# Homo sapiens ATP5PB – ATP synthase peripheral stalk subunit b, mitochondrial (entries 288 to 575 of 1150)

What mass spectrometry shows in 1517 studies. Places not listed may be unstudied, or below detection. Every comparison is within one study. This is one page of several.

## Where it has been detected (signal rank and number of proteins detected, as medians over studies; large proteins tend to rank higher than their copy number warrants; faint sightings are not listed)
HEK293 cells  #580 of 5500 (51 studies, middle half 440 to 870)
KM12 cells  #580 of 5500 (2 studies, 390 to 760)
bronchial epithelial cells  #480 of 3700 (3 studies, 470 to 790)
intrahepatic cholangiocarcinoma cell lines  #400 of 2700 (1 study)
AC16 cells  #630 of 6500 (2 studies, 340 to 920)
Ramos cells  #530 of 4500 (5 studies, 170 to 1100)
LUHMES cells  #540 of 4700 (2 studies, 310 to 770)
KG-1 cells  #610 of 6000 (1 study)
white matter  #350 of 2000 (6 studies, 260 to 610)
AML blasts  #600 of 5800 (2 studies, 440 to 760)
monocyte-derived mature dendritic cells (Homo sapiens with Human alphaherpesvirus 2)  #490 of 3900 (1 study)
HAP1 cells  #670 of 7000 (12 studies, middle half 550 to 880)
A549-ACE2 cells (Homo sapiens with Severe acute respiratory syndrome coronavirus 2)  #600 of 5700 (3 studies, 450 to 670)
SW1463 cells  #740 of 8600 (1 study)
EA.hy926 cells  #720 of 7900 (2 studies, 600 to 830)
astrocytes (Homo sapiens with Human immunodeficiency virus 1 with Severe acute respiratory syndrome coronavirus 2)  #600 of 5600 (1 study)
NCI-H292 cells  #360 of 2000 (1 study)
iPSC-derived astrocytes  #670 of 6800 (4 studies, 250 to 980)
SK-N-BE(2) cells  #660 of 6600 (2 studies, 600 to 720)
pancreas  #550 of 4500 (5 studies, 440 to 630)
HUVEC  #640 of 6000 (7 studies, 170 to 880)
3D bone model  #480 of 3300 (1 study)
PC-3 cells  #630 of 5800 (10 studies, middle half 580 to 830)
chronic lymphocytic leukemia cells  #510 of 3800 (3 studies, 290 to 750)
pancreatic ductal adenocarcinoma xenograft (Homo sapiens with Mus musculus)  #440 of 2800 (1 study)
hippocampus  #530 of 4100 (4 studies, 160 to 710)
head and neck squamous cell carcinoma tumor  #790 of 9200 (1 study)
Calu-3 cells (Homo sapiens with Severe acute respiratory syndrome coronavirus 2)  #710 of 7400 (4 studies, 700 to 750)
Huh7 xenograft tumor (Homo sapiens with Mus musculus)  #550 of 4400 (1 study)
colon cancer cells  #650 of 6100 (1 study)
keratinocytes  #530 of 4100 (6 studies, 400 to 860)
pheochromocytoma cells  #500 of 3600 (1 study)
JHOC-5 cells  #690 of 6900 (2 studies, 510 to 880)
MNT-1 cells  #630 of 5800 (2 studies, 460 to 800)
monocyte-derived dendritic cells  #380 of 2100 (1 study)
A431 cells  #660 of 6200 (4 studies, 460 to 900)
tubulointerstitium  #300 of 1300 (1 study)
dermis  #420 of 2500 (2 studies, 330 to 520)
duodenum  #310 of 1300 (2 studies, 290 to 320)
HepAD38 cells  #560 of 4400 (1 study)
WaGa cells (Homo sapiens with Merkel cell polyomavirus)  #550 of 4200 (1 study)
Huh7 cells (Homo sapiens with Severe acute respiratory syndrome coronavirus 2)  #650 of 5900 (2 studies, 480 to 820)
bone marrow mesenchymal stromal cells  #590 of 4800 (2 studies, 390 to 800)
urothelial tumoroids  #530 of 3800 (1 study)
Huh-7 Lunet cells  #440 of 2700 (1 study)
C-28/I2 cells  #530 of 3800 (1 study)
high-grade glioma  #500 of 3500 (2 studies, 380 to 620)
imBMEP-A cells  #510 of 3500 (1 study)
T47D cells  #520 of 3800 (7 studies, 260 to 1600)
Huh1 cells  #660 of 5900 (2 studies, 600 to 720)
thyroid gland  #540 of 4000 (3 studies, 360 to 660)
A673 cells  #660 of 5900 (2 studies, 400 to 920)
glioblastoma tumor  #490 of 3100 (1 study)
epidermal keratinocytes  #470 of 2900 (3 studies, 200 to 780)
cerebral arteries  #180 of 430 (1 study)
tumor pericytes  #660 of 5600 (1 study)
NLF cells  #530 of 3600 (1 study)
astrocytes (Homo sapiens with Severe acute respiratory syndrome coronavirus 2)  #660 of 5600 (1 study)
intracellular in epithelial cells (Pseudomonas aeruginosa with Homo sapiens)  #570 of 4200 (1 study)
neural progenitor cells  #710 of 6500 (4 studies, 620 to 1400)
THP-1 cells  #600 of 4600 (18 studies, middle half 510 to 790)
K562 cells  #680 of 5900 (23 studies, middle half 490 to 1400)
SH-SY5Y cells  #750 of 7100 (15 studies, middle half 520 to 1100)
KMS-34 cells  #610 of 4700 (1 study)
RS4;11 cells  #680 of 5800 (1 study)
naive T cells  #660 of 5400 (1 study)
pancreatic β-like cell spheroids  #430 of 2400 (1 study)
meninges  #470 of 2800 (2 studies, 350 to 590)
prostate cancer cells  #750 of 7100 (3 studies, 660 to 890)
HT-1080 cells  #640 of 5000 (5 studies, 420 to 1100)
293T cells  #660 of 5400 (2 studies, 590 to 730)
BT-474 cells  #790 of 7700 (2 studies, 330 to 1300)
HBEC3-KT cells  #620 of 4600 (1 study)
monocyte-derived macrophages  #560 of 3900 (10 studies, middle half 430 to 590)
esophageal epithelium  #450 of 2500 (1 study)
neural stem cells  #830 of 8400 (2 studies, 640 to 1000)
brain endothelial cells  #840 of 8500 (1 study)
pancreatic stellate cells  #590 of 4200 (1 study)
frontal cortex  #540 of 3500 (6 studies, 270 to 2500)
cardiac endothelial cells  #840 of 8400 (1 study)
H1975 cells  #500 of 3000 (1 study)
HEK293A cells  #610 of 4400 (1 study)
esophagus  #480 of 2800 (6 studies, 250 to 1700)
HCT116 cells  #660 of 5100 (34 studies, middle half 550 to 950)
cholangiocytes  #800 of 7500 (1 study)
B cells  #500 of 2900 (3 studies, 360 to 690)
kidney endothelial cells  #850 of 8500 (1 study)
A375R cells  #700 of 5600 (1 study)
iPSC-derived macrophages  #620 of 4500 (4 studies, 260 to 840)
visceral adipose tissue  #440 of 2300 (3 studies, 380 to 800)
colorectal tumor  #590 of 4000 (5 studies, 530 to 690)
LS174T cells  #640 of 4700 (2 studies, 590 to 690)
blood platelets  #480 of 2600 (4 studies, 260 to 1000)
HSB-2 cells  #540 of 3300 (1 study)
HFFF2 cells (Homo sapiens with Human betaherpesvirus 5)  #780 of 6800 (1 study)
liver endothelial cells  #860 of 8400 (1 study)
skin fibroblasts  #630 of 4400 (7 studies, 340 to 1200)
pancreatic neuroendocrine neoplasm  #790 of 7000 (1 study)
pancreatic cancer cell lines  #560 of 3500 (1 study)
jejunal enteroids  #770 of 6700 (1 study)
meibomian gland carcinoma cells  #580 of 3800 (1 study)
intestinal epithelial cell monolayers  #700 of 5500 (1 study)
fibroblasts  #720 of 5700 (6 studies, 340 to 1900)
colorectal adenoma  #690 of 5200 (2 studies, 320 to 1100)
stratum corneum  #560 of 3500 (1 study)
differentiated SH-SY5Y cells  #350 of 1300 (1 study)
bone marrow mesenchymal stem cells  #600 of 4000 (3 studies, 420 to 880)
endothelial colony forming cells  #870 of 8300 (1 study)
iPSC-derived endothelial cells  #780 of 6700 (1 study)
HGEK-16 gingival keratinocytes (Homo sapiens with Aggregatibacter aphrophilus)  #550 of 3300 (1 study)
HPAF-II cells  #500 of 2700 (3 studies, 310 to 790)
SK-N-SH cells (Homo sapiens with Severe acute respiratory syndrome coronavirus 2)  #660 of 4600 (1 study)
lung endothelial cells  #890 of 8500 (1 study)
KARPAS-45 cells  #560 of 3400 (1 study)
blastocyst  #730 of 5800 (1 study)
KGN cells  #620 of 4100 (3 studies, 610 to 690)
THP-1 macrophages (Homo sapiens with Vaccinia virus)  #820 of 7200 (1 study)
CCRF-CEM cells  #580 of 3600 (1 study)
cerebral organoids  #730 of 5700 (8 studies, middle half 490 to 800)
143B cells  #650 of 4500 (1 study)
sperm  #540 of 3200 (8 studies, middle half 430 to 600)
A549 cells  #760 of 6200 (31 studies, middle half 560 to 1100)
mitral valve  #530 of 3000 (1 study)
aortic endothelial cells  #760 of 6100 (2 studies, 740 to 780)
T-ALL cells  #670 of 4800 (2 studies, 610 to 730)
pancreatic cancer cells  #770 of 6300 (3 studies, 200 to 1200)
neural stem cell spheroids  #500 of 2600 (1 study)
trophectoderm-like cells  #900 of 8600 (1 study)
astrocytes  #620 of 4000 (3 studies, 570 to 960)
PEER cells  #570 of 3400 (1 study)
HGEK-16 gingival keratinocytes  #540 of 3100 (1 study)
A549 cells (Homo sapiens with Human adenovirus C serotype 5)  #740 of 5600 (1 study)
MCF7 and T47D cells  #850 of 7400 (1 study)
GAMG cells  #820 of 7000 (2 studies, 500 to 1100)
pericytes (Homo sapiens with Human immunodeficiency virus 1 with Severe acute respiratory syndrome coronavirus 2)  #800 of 6500 (1 study)
1411H cells  #450 of 2100 (1 study)
dermal fibroblasts  #720 of 5300 (10 studies, middle half 690 to 1100)
adipose-derived stem cells  #550 of 3100 (1 study)
P12-ICHIKAWA cells  #570 of 3300 (1 study)
articular chondrocytes  #630 of 4000 (2 studies, 370 to 880)
kidney tubulointerstitium  #820 of 6800 (1 study)
thrombus  #480 of 2300 (1 study)
CD8+ T cells  #480 of 2400 (4 studies, 330 to 690)
HEK293T cells  #730 of 5400 (42 studies, middle half 540 to 1200)
WM239A cells  #850 of 7200 (1 study)
HGEK-16 gingival keratinocytes (Homo sapiens with Aggregatibacter aphrophilus with Aggregatibacter actinomycetemcomitans)  #580 of 3300 (1 study)
meningioma  #400 of 1600 (2 studies, 390 to 410)
myospheres  #500 of 2500 (1 study)
iPSC-derived skeletal muscle cells  #340 of 1200 (1 study)
Huh7 cells (Homo sapiens with SARS coronavirus)  #810 of 6500 (1 study)
GP2d cells  #790 of 6200 (1 study)
oocytes  #440 of 1900 (1 study)
pancreatic ductal adenocarcinoma cells  #380 of 1400 (1 study)
THP-1 cells (Homo sapiens with Mycobacterium marinum)  #560 of 3100 (1 study)
placental villi (Homo sapiens with Zika virus)  #570 of 3200 (1 study)
amnion  #460 of 2100 (1 study)
iPS cells  #590 of 3400 (5 studies, 450 to 750)
SET-2 cells  #780 of 5900 (1 study)
SKM-1 cells  #790 of 6000 (1 study)
myoblasts (Homo sapiens with Zika virus)  #580 of 3300 (1 study)
ARPE-19 cells  #830 of 6600 (2 studies, 420 to 1200)
iPSC-derived astrocytes (Homo sapiens with JC polyomavirus)  #890 of 7600 (1 study)
lentoid bodies  #960 of 8700 (1 study)
EGI-1 cells  #780 of 5800 (1 study)
HUVEC-CS cells  #790 of 5900 (1 study)
MIA PaCa-2 cells  #740 of 5100 (13 studies, middle half 570 to 830)
intervertebral disc (Homo sapiens with Mycobacterium tuberculosis)  #380 of 1400 (1 study)
osteoblasts  #870 of 7100 (1 study)
glioblastoma  #590 of 3200 (7 studies, 480 to 830)
pluripotent stem cells  #780 of 5600 (1 study)
HGEK-16 gingival keratinocytes (Homo sapiens with Aggregatibacter actinomycetemcomitans)  #600 of 3300 (1 study)
monocytes  #560 of 2900 (4 studies, 180 to 1300)
hCMEC/D3 cells  #770 of 5500 (2 studies, 670 to 870)
ACH-3P cells  #530 of 2600 (1 study)
low-grade serous ovarian cancer cells  #610 of 3400 (1 study)
SK-N-BE(2) cells (Homo sapiens with Human alphaherpesvirus 3)  #780 of 5600 (1 study)
tonsil  #740 of 5000 (1 study)
GSC456 glioblastoma stem cells  #870 of 7000 (1 study)
epidermis  #480 of 2100 (4 studies, 260 to 550)
trophoblast stem cells  #760 of 5200 (2 studies, 490 to 1000)
pancreatic tumor  #750 of 5100 (4 studies, 480 to 1100)
92-1 cells  #570 of 2900 (1 study)
HCC1937 cells  #670 of 4100 (1 study)
NT2 cells  #820 of 6100 (2 studies, 500 to 1100)
U251 cells  #780 of 5400 (3 studies, 560 to 1000)
A2780 cells  #830 of 6100 (4 studies, 480 to 1200)
CD3+ T cells  #590 of 3100 (1 study)
JeKo-1 cells  #790 of 5500 (1 study)
skeletal muscle myotubes  #620 of 3400 (2 studies, 500 to 740)
foreskin fibroblasts  #580 of 3000 (3 studies, 480 to 2600)
nasal mucosa  #530 of 2400 (2 studies, 460 to 600)
pericytes (Homo sapiens with Severe acute respiratory syndrome coronavirus 2)  #860 of 6500 (1 study)
IGROV1 cells  #770 of 5200 (1 study)
thymus  #590 of 3100 (1 study)
skin  #610 of 3200 (12 studies, middle half 430 to 760)
SNU-C5 cells (Homo sapiens with Escherichia coli)  #1000 of 9100 (1 study)
CD4+CCR6+ T cells  #760 of 5000 (1 study)
NB4 cells  #760 of 4900 (2 studies, 630 to 880)
vertebra  #820 of 5700 (1 study)
SW1710 cells  #550 of 2500 (1 study)
SUM159PT cells  #810 of 5500 (5 studies, 460 to 1700)
N/TERT keratinocytes  #740 of 4700 (1 study)
2102Ep cells  #610 of 3200 (1 study)
CA1 region of hippocampus  #790 of 5300 (1 study)
SaOS-2 cells  #800 of 5400 (2 studies, 640 to 960)
sonicate fluid  #570 of 2700 (1 study)
pancreatic islets  #750 of 4700 (3 studies, 220 to 2100)
brown adipocytes  #610 of 3100 (1 study)
blood outgrowth endothelial cells  #1000 of 8300 (1 study)
AC16 cells (Homo sapiens with Severe acute respiratory syndrome coronavirus 2)  #730 of 4400 (1 study)
OMM2.3 cells  #630 of 3300 (1 study)
lung adenocarcinoma cells  #930 of 7100 (2 studies, 900 to 960)
T cells  #680 of 3700 (7 studies, 160 to 1500)
JSQ-3 cells  #630 of 3300 (1 study)
U1 cells (Homo sapiens with Human immunodeficiency virus 1)  #890 of 6400 (1 study)
SW480 cells  #890 of 6500 (9 studies, middle half 660 to 990)
SW620 cells  #790 of 5000 (6 studies, 420 to 1200)
A549 cells (Homo sapiens with Severe acute respiratory syndrome coronavirus 2)  #710 of 4100 (4 studies, 600 to 940)
cardiac fibroblasts  #630 of 3200 (2 studies, 560 to 690)
HK-2 cells  #750 of 4600 (2 studies, 420 to 1100)
melanoma  #950 of 7300 (3 studies, 700 to 4000)
podocytes  #580 of 2700 (2 studies, 560 to 600)
placental villi  #640 of 3200 (1 study)
DLD-1 cells  #730 of 4200 (8 studies, middle half 600 to 910)
PL-21 cells  #850 of 5700 (1 study)
umbilical cord blood  #520 of 2200 (1 study)
KG-1a cells  #870 of 6000 (1 study)
QBI-293 cells  #940 of 7000 (1 study)
A375 cells  #860 of 5800 (15 studies, middle half 640 to 1100)
thoracic aorta  #930 of 6800 (1 study)
cortical neurons  #520 of 2200 (1 study)
MOLT-16 cells  #650 of 3400 (1 study)
skin organoid epidermis  #950 of 7100 (1 study)
pancreatic duct-like organoids  #740 of 4200 (1 study)
PEO1 cells  #900 of 6300 (1 study)
PNT1A cells  #830 of 5300 (1 study)
subcutaneous adipose tissue  #630 of 3100 (4 studies, 360 to 850)
NUGC cells  #540 of 2200 (1 study)
hESC-derived organoids  #960 of 7200 (1 study)
UT-7 cells  #870 of 5900 (1 study)
bone marrow reticulocytes  #480 of 1700 (1 study)
regulatory T cells  #630 of 3100 (1 study)
MFM223 and MDA-MB-231 cells  #950 of 6900 (1 study)
ALL-SIL cells  #660 of 3300 (1 study)
induced regulatory T cells  #680 of 3500 (1 study)
dermal microvascular endothelial cells  #940 of 6700 (2 studies, 810 to 1100)
PeTa cells  #700 of 3700 (1 study)
HK-2 cells (Homo sapiens with Severe acute respiratory syndrome coronavirus 2)  #760 of 4300 (1 study)
testicular peritubular cells  #580 of 2600 (2 studies, 480 to 690)
U937 cells  #850 of 5400 (6 studies, 410 to 2700)
H292 cells  #470 of 1700 (1 study)
brainstem organoids  #640 of 3000 (1 study)
SUP-T1 cells  #610 of 2700 (2 studies, 510 to 710)
teratoma  #690 of 3400 (1 study)
MCF7 cells  #760 of 4200 (35 studies, middle half 540 to 1100)
AMO-1 cells  #740 of 3900 (2 studies, 550 to 920)
BT-20 cells  #910 of 6000 (2 studies, 810 to 1000)
451Lu cells  #740 of 4000 (1 study)
Caco-2 cells  #830 of 4900 (6 studies, 280 to 4000)
bone marrow leukemic blasts  #550 of 2200 (1 study)
SW48 cells  #690 of 3400 (1 study)
KYSE-270 cells  #1100 of 8300 (1 study)
myotubes  #600 of 2500 (3 studies, 160 to 1000)
lung microvascular endothelial cells  #810 of 4600 (1 study)
exocrine pancreas parenchyma  #590 of 2500 (1 study)
HMEC-1 cells  #690 of 3300 (1 study)
HPB-ALL cells  #680 of 3200 (1 study)
SNU-C5 cells  #1100 of 8000 (1 study)
SCC-25 cells  #690 of 3300 (1 study)
iPSC-derived podocytes  #700 of 3400 (1 study)
low-density neutrophils  #690 of 3200 (1 study)
urinary bladder  #670 of 3100 (2 studies, 660 to 680)
KBM-7 cells  #1100 of 7500 (1 study)
bronchial epithelial cells (Homo sapiens with Severe acute respiratory syndrome-related coronavirus)  #900 of 5400 (1 study)
OV81.2 cells  #1000 of 7200 (1 study)
A549 cells (Homo sapiens with Influenza B virus)  #890 of 5300 (1 study)
Hep3B2.1-7 cells  #990 of 6600 (1 study)
SNU-387 cells  #970 of 6300 (2 studies, 720 to 1200)
SF188 cells  #640 of 2800 (1 study)
pancreatic tumor epithelium  #690 of 3200 (1 study)
MCF7-TR cells  #440 of 1300 (1 study)
bone marrow mesenchymal progenitor cells  #730 of 3500 (1 study)
Caco-2 cells (Homo sapiens with Severe acute respiratory syndrome coronavirus 2)  #880 of 5100 (4 studies, 630 to 1300)
fibroblasts (Homo sapiens with human cytomegalovirus)  #1000 of 6600 (1 study)
lung tumor  #860 of 4700 (5 studies, 340 to 1300)
HFFF-TERT fibroblasts (Homo sapiens with Vaccinia virus)  #1000 of 6900 (2 studies, 920 to 1200)
RKO cells  #900 of 5200 (9 studies, middle half 700 to 1500)
MOLT-4 cells  #930 of 5600 (2 studies, 720 to 1100)